**TCDM_03244, Flagellum-adhesion glycoprotein, Trypanosoma cruzi**

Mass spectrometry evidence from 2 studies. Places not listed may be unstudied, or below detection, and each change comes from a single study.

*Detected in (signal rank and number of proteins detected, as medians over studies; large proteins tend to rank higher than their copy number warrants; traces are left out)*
cultured cells: #1600 of 3500 (2 studies, 1100 to 2000)
cultured cells (Trypanosoma cruzi with Rattus norvegicus): #1700 of 3100 (1 study)

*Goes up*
metacyclic trypomastigotes vs epimastigotes [Trypanosoma cruzi Sylvio X10 metacyclic trypomastigotes purified from culture vs Trypanosoma cruzi Sylvio X10 epimastigotes from axenic culture]: 2.4-fold (n=4)
amastigotes vs epimastigotes [Trypanosoma cruzi Sylvio X10 amastigotes purified from infected H9-C2 cardiomyocyte cultures vs Trypanosoma cruzi Sylvio X10 epimastigotes from axenic culture]: 3.3-fold (n=4)
cell-derived trypomastigotes vs epimastigotes [Trypanosoma cruzi Sylvio X10 cell culture-derived trypomastigotes from infected H9-C2 cardiomyocyte cultures vs Trypanosoma cruzi Sylvio X10 epimastigotes from axenic culture]: 2.2-fold (n=4)